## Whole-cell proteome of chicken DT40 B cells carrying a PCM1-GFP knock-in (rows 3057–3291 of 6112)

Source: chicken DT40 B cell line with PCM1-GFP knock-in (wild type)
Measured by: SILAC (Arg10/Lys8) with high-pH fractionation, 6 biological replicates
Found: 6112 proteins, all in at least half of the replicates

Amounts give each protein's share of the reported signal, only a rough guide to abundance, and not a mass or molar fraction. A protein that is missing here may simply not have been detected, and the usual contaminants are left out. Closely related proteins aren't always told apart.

3057. ZNF384 (Uncharacterized protein) | 20 ppm
3058. CCM2 (Uncharacterized protein) | 20 ppm
3059. DHRS7B (Uncharacterized protein) | 20 ppm
3060. AURKA (Uncharacterized protein) | 20 ppm
3061. PPP3CB (Isoform of E1C2T7, Serine/threonine-protein phosphatase) | 20 ppm
3062. ROCK2 (Rho-associated protein kinase) | 20 ppm
3063. DDX52 (Uncharacterized protein) | 20 ppm
3064. TSTA3 (Isoform of A0A1D5P6K2, Uncharacterized protein) | 20 ppm
3065. NIF3L1 (NIF3-like protein 1) | 20 ppm
3066. EZH2 (Uncharacterized protein) | 20 ppm
3067. HMG20A (High mobility group protein 20A) | 20 ppm
3068. A0A1L1RTK5 (Uncharacterized protein) | 20 ppm
3069. STX12 (Uncharacterized protein) | 20 ppm
3070. KLC1 (Isoform of E1BZD8, Uncharacterized protein) | 20 ppm
3071. CENPR (Centromere protein R) | 20 ppm
3072. ZBTB21 (Uncharacterized protein) | 20 ppm
3073. ARHGAP25 (Isoform of A0A1D5PK72, Uncharacterized protein) | 20 ppm
3074. DCAF13 (DDB1- and CUL4-associated factor 13) | 20 ppm
3075. ACTR10 (Uncharacterized protein) | 20 ppm
3076. TAF10 (Uncharacterized protein) | 20 ppm
3077. CD47 (Isoform of Q6XFR1, Uncharacterized protein) | 20 ppm
3078. GINS3 (Uncharacterized protein) | 20 ppm
3079. HAGH (Hydroxyacylglutathione hydrolase, mitochondrial) | 20 ppm
3080. A0A1D5NYZ0 (Uncharacterized protein) | 20 ppm
3081. DNM1 (Uncharacterized protein) | 20 ppm
3082. PAIP1 (Isoform of E1C6A2, Uncharacterized protein) | 20 ppm
3083. CTNNA1 (Uncharacterized protein) | 20 ppm
3084. DUS1L (Uncharacterized protein) | 20 ppm
3085. PHPT1 (Uncharacterized protein) | 20 ppm
3086. UHRF2 (Uncharacterized protein) | 20 ppm
3087. INTS9 (Integrator complex subunit 9) | 20 ppm
3088. F1NJ24 (Uncharacterized protein) | 20 ppm, found in 5 of 6
3089. Gga.11923 (Uncharacterized protein) | 20 ppm, found in 5 of 6
3090. TOMM5 (Uncharacterized protein) | 20 ppm, found in 5 of 6
3091. SIRPA (Isoform of A0A1D5P4A6, Uncharacterized protein) | 20 ppm
3092. CHD7 (Chromodomain-helicase-DNA-binding protein 7) | 20 ppm
3093. MRPL50 (Large ribosomal subunit protein mL50) | 20 ppm
3094. CD74 (Isoform of Q6J613, Uncharacterized protein) | 20 ppm
3095. NDUFB4 (Isoform of P48306, NADH dehydrogenase [ubiquinone] 1 beta subcomplex subunit 4) | 20 ppm
3096. ECHDC1 (Ethylmalonyl-CoA decarboxylase) | 20 ppm
3097. LMF2 (Lipase maturation factor) | 20 ppm
3098. CNOT6 (Uncharacterized protein) | 19 ppm
3099. RNF114 | 19 ppm
3100. IMPA2 (Uncharacterized protein) | 19 ppm
3101. ZYX (Zyxin) | 19 ppm
3102. MED24 (Mediator of RNA polymerase II transcription subunit 24) | 19 ppm
3103. STX16 (Uncharacterized protein) | 19 ppm
3104. NADK (Isoform of A0A1L1RNA5, Uncharacterized protein) | 19 ppm
3105. TMEM70 (Transmembrane protein 70, mitochondrial) | 19 ppm
3106. BRD7 (Bromodomain-containing protein 7) | 19 ppm
3107. RPTOR (Isoform of A0A1D5NYA2, Uncharacterized protein) | 19 ppm
3108. MNAT1 (Uncharacterized protein) | 19 ppm
3109. ARID4B (Isoform of A0A1D5NUP1, Uncharacterized protein) | 19 ppm
3110. MRPL47 (Uncharacterized protein) | 19 ppm
3111. AUP1 (Uncharacterized protein) | 19 ppm
3112. LACTB2 (Isoform of A0A1D5PPU3, Uncharacterized protein) | 19 ppm
3113. EFR3A (Isoform of A0A1D5PUB8, Uncharacterized protein) | 19 ppm
3114. KDM5A (Uncharacterized protein) | 19 ppm
3115. OPTN (Optineurin) | 19 ppm
3116. MED14 (Uncharacterized protein) | 19 ppm
3117. LOC100857182 (MOB kinase activator 3A) | 19 ppm
3118. LOC429682 (Uncharacterized protein) | 19 ppm
3119. CCDC137 (Uncharacterized protein) | 19 ppm
3120. RHOT2 (Mitochondrial Rho GTPase 2) | 19 ppm
3121. A0A1D5PQL9 (Uncharacterized protein) | 19 ppm
3122. EP400 (Uncharacterized protein) | 19 ppm
3123. PPTC7 (Uncharacterized protein) | 19 ppm
3124. BCKDHA (Uncharacterized protein) | 19 ppm
3125. ATF7IP (Activating transcription factor 7-interacting protein 1) | 19 ppm
3126. dis3l2 (DIS3-like exonuclease 2) | 19 ppm
3127. CNOT11 (Isoform of A0A1D5P6C9, Uncharacterized protein) | 19 ppm
3128. NUCKS1 (Uncharacterized protein) | 19 ppm, found in 5 of 6
3129. KANSL1 (Isoform of E1C6P0, Uncharacterized protein) | 19 ppm
3130. RPS6KB1 (Ribosomal protein S6 kinase) | 19 ppm
3131. ERGIC2 (Uncharacterized protein) | 19 ppm
3132. POP1 (Uncharacterized protein) | 19 ppm
3133. DGCR8 (Microprocessor complex subunit DGCR8) | 19 ppm
3134. CDK5RAP2 (Uncharacterized protein) | 19 ppm
3135. L3MBTL2 (Uncharacterized protein) | 19 ppm
3136. TSC2 (Isoform of F1NGI4, Uncharacterized protein) | 19 ppm
3137. PRKD3 (Serine/threonine-protein kinase) | 19 ppm
3138. CCZ1 (Vacuolar fusion protein CCZ1 homolog) | 19 ppm
3139. RAB24 (Uncharacterized protein) | 19 ppm
3140. ITPR3 (Uncharacterized protein) | 19 ppm
3141. E1BWN4 (Uncharacterized protein) | 19 ppm
3142. A0A1D5NTX7 (Uncharacterized protein) | 19 ppm
3143. SNX11 (Uncharacterized protein) | 19 ppm
3144. GTF2H1 (Uncharacterized protein) | 19 ppm
3145. PHAX (Phosphorylated adapter RNA export protein) | 19 ppm
3146. BICD2 (Uncharacterized protein) | 19 ppm
3147. MRPL16 (Uncharacterized protein) | 19 ppm
3148. TXNDC11 (Uncharacterized protein) | 19 ppm
3149. PCASP1 (Paracaspase) | 19 ppm
3150. UBE2H (Uncharacterized protein) | 19 ppm
3151. TDP2 (Tyrosyl-DNA phosphodiesterase 2) | 19 ppm
3152. A0A1D5P506 (Isoform of A0A1D5NVE8, Uncharacterized protein) | 19 ppm
3153. PRMT9 (Uncharacterized protein) | 19 ppm
3154. TRDMT1 (Uncharacterized protein) | 19 ppm
3155. INTS14 (Integrator complex subunit 14) | 19 ppm
3156. TMEM11 (Transmembrane protein 11, mitochondrial) | 18 ppm
3157. YKT6 (Uncharacterized protein) | 18 ppm
3158. CD3D (Uncharacterized protein) | 18 ppm
3159. RP2 (Protein XRP2) | 18 ppm
3160. PPFIA1 (Isoform of A0A1D5PRX5, Uncharacterized protein) | 18 ppm
3161. NIT2 (Uncharacterized protein) | 18 ppm
3162. KDELC1 (Protein O-glucosyltransferase 2) | 18 ppm
3163. TJAP1 (Isoform of A0A1D5PWF4, Uncharacterized protein) | 18 ppm
3164. GLIPR2 (Uncharacterized protein) | 18 ppm
3165. A0A1D5P2N9 (Uncharacterized protein) | 18 ppm
3166. A0A1D5P3T4 (Uncharacterized protein) | 18 ppm
3167. PMS1 (Isoform of A0A1D5PBK9, Uncharacterized protein) | 18 ppm
3168. F1NZA0 (Uncharacterized protein) | 18 ppm
3169. P02789 (Ovotransferrin) | 18 ppm
3170. F6X9L1 (Uncharacterized protein) | 18 ppm
3171. MFN2 (Uncharacterized protein) | 18 ppm
3172. SETD7 (Histone-lysine N-methyltransferase SETD7) | 18 ppm
3173. A0A1D5P8R9 (Uncharacterized protein) | 18 ppm
3174. PITHD1 (Isoform of A0A1D5PPW7, Uncharacterized protein) | 18 ppm
3175. SP1 (Isoform of Q90WR9, Uncharacterized protein) | 18 ppm
3176. VAV2 (Isoform of A0A1D5NVQ5, Uncharacterized protein) | 18 ppm
3177. SCYL3 (Uncharacterized protein) | 18 ppm
3178. LOC107050801 (Uncharacterized protein) | 18 ppm
3179. SFXN4 (Uncharacterized protein) | 18 ppm
3180. YEATS2 (Uncharacterized protein) | 18 ppm
3181. F1P1P5 (Uncharacterized protein) | 18 ppm
3182. A0A1D5PDN5 (Uncharacterized protein) | 18 ppm
3183. PYGB (Alpha-1,4 glucan phosphorylase) | 18 ppm
3184. chSAP18 (Isoform of F6R7D0, SAP18) | 18 ppm
3185. SDCBP (Uncharacterized protein) | 18 ppm
3186. F1NSQ5 (Uncharacterized protein) | 18 ppm
3187. FBXO22 (Uncharacterized protein) | 18 ppm
3188. ZNF516 (Uncharacterized protein) | 18 ppm
3189. TYW1 (Uncharacterized protein) | 18 ppm
3190. HACL1 (Uncharacterized protein) | 18 ppm
3191. F1P2P3 (Uncharacterized protein) | 18 ppm
3192. TRIP11 (Uncharacterized protein) | 18 ppm
3193. STT3B (Isoform of E1BTD5, Uncharacterized protein) | 18 ppm
3194. KIF1B (Isoform of E1C889, Uncharacterized protein) | 18 ppm
3195. A0A1D5PFV1 (Uncharacterized protein) | 18 ppm
3196. SRFBP1 (Uncharacterized protein) | 18 ppm
3197. HSPA13 (Uncharacterized protein) | 18 ppm
3198. KNSTRN (Isoform of A0A1D5P5R4, Uncharacterized protein) | 18 ppm
3199. F1NY55 (Uncharacterized protein) | 18 ppm
3200. ATAD5 (Uncharacterized protein) | 18 ppm
3201. CFAP20 (Cilia- and flagella-associated protein 20) | 18 ppm
3202. A0A1L1RJ23 (Uncharacterized protein) | 18 ppm
3203. GSTZ1 (Uncharacterized protein) | 18 ppm
3204. INTS8 (Uncharacterized protein) | 18 ppm
3205. FMR1 (Isoform of A0A1D5PMX7, Uncharacterized protein) | 18 ppm
3206. ARL3 (Isoform of A0A1D5PK50, Uncharacterized protein) | 18 ppm
3207. ELF2 (Isoform of A0A1D5NTD6, Uncharacterized protein) | 18 ppm
3208. MLF2 (Uncharacterized protein) | 18 ppm
3209. DCUN1D5 (DCN1-like protein) | 18 ppm
3210. C19orf24 (Uncharacterized protein) | 18 ppm, found in 5 of 6
3211. NFYA (Uncharacterized protein) | 18 ppm
3212. CACTIN (Isoform of E1BVV9, Uncharacterized protein) | 18 ppm
3213. CYTH1 (Isoform of A0A1D5P3R1, Uncharacterized protein) | 18 ppm
3214. AAK1 (Uncharacterized protein) | 18 ppm
3215. MTA3 (Isoform of E1C0L3, Uncharacterized protein) | 18 ppm
3216. PTPRS (Receptor-type tyrosine-protein phosphatase S) | 18 ppm
3217. RAB35 (Uncharacterized protein) | 18 ppm, found in 5 of 6
3218. TRAPPC5 (Trafficking protein particle complex subunit 5) | 18 ppm
3219. UBAC1 (Ubiquitin-associated domain-containing protein 1) | 17 ppm
3220. IFT74 (Uncharacterized protein) | 17 ppm
3221. ACAD11 (Acyl-CoA dehydrogenase family member 11) | 17 ppm
3222. C5H14orf4 (Interferon regulatory factor 2 binding protein like) | 17 ppm
3223. SPATA20 (Uncharacterized protein) | 17 ppm
3224. A0A1D5P3Y8 (Uncharacterized protein) | 17 ppm
3225. STK10 (Serine/threonine-protein kinase 10) | 17 ppm
3226. FAM32A (Uncharacterized protein) | 17 ppm
3227. EEPD1 (Uncharacterized protein) | 17 ppm
3228. KIDINS220 (Kinase D interacting substrate 220) | 17 ppm
3229. TRIP4 (Uncharacterized protein) | 17 ppm
3230. ATP6V0A1 (V-type proton ATPase 116 kDa subunit a 1) | 17 ppm
3231. RPS6KA (Ribosomal protein S6 kinase 2 alpha) | 17 ppm
3232. PDK3 (Isoform of Q5ZLT2, Uncharacterized protein) | 17 ppm
3233. HTATIP2 (Uncharacterized protein) | 17 ppm, found in 5 of 6
3234. UBL7 (Uncharacterized protein) | 17 ppm
3235. SCYL2 (Uncharacterized protein) | 17 ppm
3236. SPG20 (Uncharacterized protein) | 17 ppm
3237. NT5C3A (Cytosolic 5'-nucleotidase 3A) | 17 ppm
3238. OPA3 (Uncharacterized protein) | 17 ppm
3239. TAX1BP3 (Uncharacterized protein) | 17 ppm
3240. PURA (Purine rich element binding protein A) | 17 ppm
3241. A2ML4 (Uncharacterized protein) | 17 ppm
3242. DHX35 (Uncharacterized protein) | 17 ppm
3243. ARHGEF18 (Uncharacterized protein) | 17 ppm
3244. HEATR5B (Uncharacterized protein) | 17 ppm
3245. MLST8 (Uncharacterized protein) | 17 ppm
3246. A0A1D5P7R0 (Isoform of A0A1D5PCG9, Uncharacterized protein) | 17 ppm
3247. PTCD1 (Pentatricopeptide repeat domain 1) | 17 ppm
3248. TXNL4A (Isoform of A0A1D5PKW8, Uncharacterized protein) | 17 ppm, found in 5 of 6
3249. LYPLAL1 (Uncharacterized protein) | 17 ppm
3250. A0A1D5PUI1 (Uncharacterized protein) | 17 ppm
3251. BRMS1L (Breast cancer metastasis-suppressor 1-like protein) | 17 ppm
3252. SRR (Uncharacterized protein) | 17 ppm
3253. NRBP1 (Uncharacterized protein) | 17 ppm
3254. NKAP (Uncharacterized protein) | 17 ppm
3255. SPTLC2 (Putative uncharacterized protein) | 17 ppm
3256. OSBPL11 (Oxysterol-binding protein) | 17 ppm
3257. PITPNM2 (Isoform of E1C4W3, Uncharacterized protein) | 17 ppm
3258. ATG5 (Isoform of Q5ZHW2, Autophagy protein 5) | 17 ppm
3259. FRG1 (Uncharacterized protein) | 17 ppm
3260. GPATCH11 (Isoform of A0A1D5NZ97, Uncharacterized protein) | 17 ppm
3261. APC (Isoform of A0A1D5PC88, Uncharacterized protein) | 17 ppm
3262. RMDN3 (Uncharacterized protein) | 17 ppm
3263. RABL6 (Uncharacterized protein) | 17 ppm
3264. UBE4B (Isoform of F1NGY1, Uncharacterized protein) | 17 ppm
3265. SH3GLB2 (Endophilin-B2) | 17 ppm
3266. E1BTF7 (1-acyl-sn-glycerol-3-phosphate acyltransferase) | 17 ppm
3267. DUSP12 (Uncharacterized protein) | 17 ppm
3268. MRE11 (Double-strand break repair protein MRE11) | 17 ppm
3269. F1NA16 (Uncharacterized protein) | 17 ppm
3270. LOC107056878 (Isoform of A0A1D5NUZ7, Aminoacylase) | 17 ppm
3271. HYCC1 (Hyccin) | 17 ppm
3272. MBNL1 (Muscleblind-like protein 1) | 17 ppm
3273. GMPR (GMP reductase) | 17 ppm
3274. ZMYM4 (Isoform of F1P575, Uncharacterized protein) | 17 ppm
3275. PRKAA1 (Isoform of Q2PUH1, Non-specific serine/threonine protein kinase) | 17 ppm
3276. CREG1 (Protein CREG1) | 17 ppm
3277. ZCCHC8 (Zinc finger CCHC domain-containing protein 8) | 17 ppm
3278. MCFD2 (Uncharacterized protein) | 17 ppm
3279. A0A1D5PLW5 (Uncharacterized protein) | 17 ppm, found in 3 of 6
3280. HAUS2 (Uncharacterized protein) | 17 ppm
3281. CUL4A (Uncharacterized protein) | 17 ppm
3282. SETD2 (Histone-lysine N-methyltransferase) | 16 ppm
3283. LOC100857732 (Uncharacterized protein) | 16 ppm
3284. SRP9 (Signal recognition particle 9 kDa protein) | 16 ppm
3285. SLC9A1 (Sodium/hydrogen exchanger) | 16 ppm
3286. A0A1D5NX83 (PHD finger protein 10) | 16 ppm
3287. GLMN (Uncharacterized protein) | 16 ppm
3288. A0A1D5PVL8 (Uncharacterized protein) | 16 ppm
3289. ATG2B (Uncharacterized protein) | 16 ppm
3290. GORASP1 (Isoform of F1N8Y5, Uncharacterized protein) | 16 ppm
3291. TXN2 (Uncharacterized protein) | 16 ppm